## ipo5, importin-5 isoform X1 in Xenopus tropicalis

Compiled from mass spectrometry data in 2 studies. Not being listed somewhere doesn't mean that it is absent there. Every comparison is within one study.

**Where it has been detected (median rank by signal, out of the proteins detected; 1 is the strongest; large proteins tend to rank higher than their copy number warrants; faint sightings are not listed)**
* embryo | no. 150 of 1900 (1 study)
* back skin | no. 500 of 2100 (1 study)
* toe tip | no. 1000 of 2300 (1 study)
* toe tip with claw | no. 1400 of 2100 (1 study)

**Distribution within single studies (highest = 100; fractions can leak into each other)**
* back skin 100, toe tip 21, toe tip with claw 13

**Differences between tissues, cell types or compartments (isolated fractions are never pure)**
* Xenopus tropicalis | clawless outer toe tips vs back skin | 4-fold lower (n=3)
* Xenopus tropicalis | clawed inner toe tips vs back skin | 8-fold lower (n=3)